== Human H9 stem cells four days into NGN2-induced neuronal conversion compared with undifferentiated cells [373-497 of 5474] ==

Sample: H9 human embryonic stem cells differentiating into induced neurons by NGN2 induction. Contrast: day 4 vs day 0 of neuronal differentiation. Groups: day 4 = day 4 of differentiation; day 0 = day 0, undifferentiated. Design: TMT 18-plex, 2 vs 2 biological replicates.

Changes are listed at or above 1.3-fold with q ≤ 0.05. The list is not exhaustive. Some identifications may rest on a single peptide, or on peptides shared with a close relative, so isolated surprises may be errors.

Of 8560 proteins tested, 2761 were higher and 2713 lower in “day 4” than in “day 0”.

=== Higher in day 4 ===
Paralemmin-1 (PALM): 6.3-fold, q=1e-09; Serine dehydratase-like (SDSL): 6.2-fold, q=8e-09; G protein-regulated inducer of neurite outgrowth 3 (GPRIN3): 6.2-fold, q=4e-07; Kalirin (KALRN): 6.2-fold, q=3e-09; Exonuclease mut-7 homolog (EXD3): 6.2-fold, q=2e-05; Protein phosphatase 1 regulatory subunit 3E (PPP1R3E): 6.1-fold, q=1e-07; Protocadherin-16 (DCHS1): 6.1-fold, q=3e-09; Histone-lysine N-methyltransferase SETD7 (SETD7): 6.1-fold, q=2e-09; Transcription factor SOX-5 (SOX5): 6.1-fold, q=2e-06; Potassium voltage-gated channel subfamily B member 2 (KCNB2): 6.1-fold, q=7e-09; Thialysine N-epsilon-acetyltransferase (SAT2): 6.1-fold, q=1e-07; COMM domain-containing protein 3 (COMMD3): 6-fold, q=6e-06; Guanylate-binding protein 2 (GBP2): 6-fold, q=2e-06; Signal-induced proliferation-associated 1-like protein 2 (SIPA1L2): 6-fold, q=1e-09; Sodium/calcium exchanger 2 (SLC8A2): 6-fold, q=0.002; Neural cell adhesion molecule 2 (NCAM2): 6-fold, q=4e-09; PABIR family member 2 (PABIR2): 6-fold, q=1e-08; Extracellular sulfatase Sulf-2 (SULF2): 5.9-fold, q=5e-08; BTB/POZ domain-containing protein KCTD8 (KCTD8): 5.9-fold, q=2e-08; Coiled-coil domain-containing protein 92 (CCDC92): 5.9-fold, q=8e-09; Programmed cell death protein 4 (PDCD4): 5.9-fold, q=1e-08; Neurofilament light polypeptide (NEFL): 5.9-fold, q=4e-07; Retinoic acid-induced protein 1 (RAI1): 5.8-fold, q=7e-09; Cytochrome P450 7B1 (CYP7B1): 5.8-fold, q=5e-09; EPM2A-interacting protein 1 (EPM2AIP1): 5.8-fold, q=3e-08.
Extracellular sulfatase Sulf-1 (SULF1): 5.7-fold, q=4e-08; Ciliary neurotrophic factor receptor subunit alpha (CNTFR): 5.7-fold, q=8e-08; Neuroserpin (SERPINI1): 5.7-fold, q=2e-09; Plexin-A2 (PLXNA2): 5.7-fold, q=3e-09; Guanine nucleotide-binding protein G(z) subunit alpha (GNAZ): 5.6-fold, q=2e-08; Protein FAM171A1 (FAM171A1): 5.6-fold, q=3e-09; Cyclin-Y (CCNY): 5.6-fold, q=2e-08; Endosome/lysosome-associated apoptosis and autophagy regulator family member 2 (ELAPOR2): 5.6-fold, q=1e-08; Inositol polyphosphate 4-phosphatase type II (INPP4B): 5.5-fold, q=1e-07; SLIT and NTRK-like protein 1 (SLITRK1): 5.5-fold, q=1e-07; PDZ and LIM domain protein 3 (PDLIM3): 5.5-fold, q=1e-06; Alpha-actinin-4 (ACTN4): 5.4-fold, q=2e-09; Actin filament-associated protein 1 (AFAP1): 5.4-fold, q=2e-09; Fidgetin (FIGN): 5.4-fold, q=2e-09; Refilin-A (RFLNA): 5.4-fold, q=4e-08; Rho GTPase-activating protein 6 (ARHGAP6): 5.4-fold, q=6e-08; Secretogranin-1 (CHGB): 5.4-fold, q=1e-07; Nesprin-1 (SYNE1): 5.4-fold, q=2e-09; Glucoside xylosyltransferase 2 (GXYLT2): 5.4-fold, q=1e-08; Band 4.1-like protein 3 (EPB41L3): 5.3-fold, q=4e-09; Transcription factor SOX-6 (SOX6): 5.3-fold, q=5e-08; F-box/LRR-repeat protein 17 (FBXL17): 5.3-fold, q=5e-09; Cadherin-11 (CDH11): 5.3-fold, q=8e-08; Dedicator of cytokinesis protein 8 (DOCK8): 5.3-fold, q=6e-09; ELAV-like protein 4 (ELAVL4): 5.3-fold, q=8e-08.
EMILIN-1 (EMILIN1): 5.3-fold, q=6e-08; Isoform of Q96JN0, Ligand-dependent corepressor (LCOR): 5.2-fold, q=6e-08; Melatonin-related receptor (GPR50): 5.2-fold, q=2e-07; Heparan-alpha-glucosaminide N-acetyltransferase (HGSNAT): 5.2-fold, q=1e-05; Nuclear receptor-interacting protein 1 (NRIP1): 5.1-fold, q=6e-08; Cofilin-2 (CFL2): 5.1-fold, q=7e-09; Metabotropic glutamate receptor 4 (GRM4): 5.1-fold, q=9e-09; CMP-N-acetylneuraminate-beta-1,4-galactoside alpha-2,3-sialyltransferase (ST3GAL3): 5.1-fold, q=8e-08; High affinity cAMP-specific and IBMX-insensitive 3',5'-cyclic phosphodiesterase 8A (PDE8A): 5.1-fold, q=2e-07; SH3 and multiple ankyrin repeat domains protein 3 (SHANK3): 5-fold, q=8e-08; Transmembrane protein 184C (TMEM184C): 5-fold, q=2e-08; CD82 antigen (CD82): 5-fold, q=3e-08; Solute carrier family 66 member 2 (SLC66A2): 5-fold, q=2e-08.

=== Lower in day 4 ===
Transforming acidic coiled-coil-containing protein 3 (TACC3): 5.4-fold, q=2e-09; Sodium/myo-inositol cotransporter (SLC5A3): 5.4-fold, q=1e-07; Serine/threonine-protein kinase PLK1 (PLK1): 5.4-fold, q=2e-09; Zinc finger protein 483 (ZNF483): 5.4-fold, q=2e-06; rRNA 2'-O-methyltransferase fibrillarin (FBL): 5.4-fold, q=3e-08; Caveolin-1 (CAV1): 5.4-fold, q=2e-09; Protein phosphatase 1H (PPM1H): 5.4-fold, q=4e-09; E3 ubiquitin-protein ligase RNF138 (RNF138): 5.4-fold, q=2e-09; N-myc proto-oncogene protein (MYCN): 5.3-fold, q=5e-08; Reduced folate transporter (SLC19A1): 5.3-fold, q=7e-09; Junctional adhesion molecule A (F11R): 5.3-fold, q=9e-09.
Proteasome subunit beta type-8 (PSMB8): 5.2-fold, q=3e-08; HLA class I histocompatibility antigen, C alpha chain (HLA-C): 5.2-fold, q=1e-07; Mis18-binding protein 1 (MIS18BP1): 5.2-fold, q=1e-08; Fatty acid desaturase 3 (FADS3): 5.2-fold, q=8e-07; Cdc42 effector protein 3 (CDC42EP3): 5.2-fold, q=1e-08; Tubulin monoglutamylase TTLL4 (TTLL4): 5.1-fold, q=4e-09; Caspase-8 (CASP8): 5.1-fold, q=1e-07; Kinesin-like protein KIF2C (KIF2C): 5.1-fold, q=2e-08; Adenylate kinase 7 (AK7): 5.1-fold, q=6e-07; Kinesin-like protein KIF20B (KIF20B): 5.1-fold, q=2e-09; Mast/stem cell growth factor receptor Kit (KIT): 5.1-fold, q=1e-08.
EH domain-containing protein 4 (EHD4): 5-fold, q=2e-09; Lymphoid-specific helicase (HELLS): 5-fold, q=2e-09; Nuclear factor of activated T-cells 5 (NFAT5): 5-fold, q=8e-08; Rho guanine nucleotide exchange factor 39 (ARHGEF39): 5-fold, q=8e-06; Adipocyte enhancer-binding protein 1 (AEBP1): 5-fold, q=1e-06; WD repeat-containing protein 62 (WDR62): 5-fold, q=2e-09; BAR/IMD domain-containing adapter protein 2-like 1 (BAIAP2L1): 5-fold, q=1e-08; Lipoprotein lipase (LPL): 5-fold, q=1e-06; Keratinocyte differentiation factor 1 (KDF1): 4.9-fold, q=2e-07; Fatty acyl-CoA reductase 1 (FAR1): 4.9-fold, q=2e-09; Capping protein, Arp2/3 and myosin-I linker protein 2 (CARMIL2): 4.9-fold, q=8e-09.
Interferon-related developmental regulator 2 (IFRD2): 4.9-fold, q=7e-08; Protein mono-ADP-ribosyltransferase PARP8 (PARP8): 4.9-fold, q=5e-08; Neurosecretory protein VGF (VGF): 4.9-fold, q=8e-09; Integral membrane protein 2C (ITM2C): 4.9-fold, q=6e-09; Diacylglycerol kinase kappa (DGKK): 4.9-fold, q=2e-08; Inositol 1,4,5-trisphosphate-gated calcium channel ITPR3 (ITPR3): 4.9-fold, q=2e-09; Interferon regulatory factor 6 (IRF6): 4.9-fold, q=4e-09; Pleckstrin homology domain-containing family H member 1 (PLEKHH1): 4.8-fold, q=9e-07; Cell growth-regulating nucleolar protein (LYAR): 4.8-fold, q=7e-09; Beta-1-syntrophin (SNTB1): 4.8-fold, q=5e-08; Cell division control protein 6 homolog (CDC6): 4.8-fold, q=8e-07.
Suppressor of cytokine signaling 1 (SOCS1): 4.8-fold, q=4e-08; CD109 antigen (CD109): 4.8-fold, q=2e-08; AP-1 complex subunit mu-2 (AP1M2): 4.8-fold, q=2e-09; Protein Niban 1 (NIBAN1): 4.8-fold, q=2e-09; Neutral amino acid transporter B(0) (SLC1A5): 4.8-fold, q=8e-09; Armadillo repeat-containing X-linked protein 2 (ARMCX2): 4.8-fold, q=2e-09; Follistatin-related protein 1 (FSTL1): 4.8-fold, q=4e-09; Melanoregulin (MREG): 4.8-fold, q=7e-08; Guanidino acid hydrolase, mitochondrial (AGMAT): 4.7-fold, q=8e-07; Serine/threonine-protein kinase Chk1 (CHEK1): 4.7-fold, q=3e-09; Ubiquitin-like protein ISG15 (ISG15): 4.7-fold, q=3e-09.
Microtubule organization protein AKNA (AKNA): 4.7-fold, q=1e-08; Immunoglobulin superfamily member 1 (IGSF1): 4.7-fold, q=4e-09; Zinc finger protein ZIC 2 (ZIC2): 4.7-fold, q=2e-07; Protein Aster-A (GRAMD1A): 4.7-fold, q=7e-08; Myogenesis-regulating glycosidase (MYORG): 4.7-fold, q=2e-07; Importin subunit alpha-1 (KPNA2): 4.6-fold, q=4e-09; Thiol S-methyltransferase TMT1A (TMT1A): 4.6-fold, q=1e-07.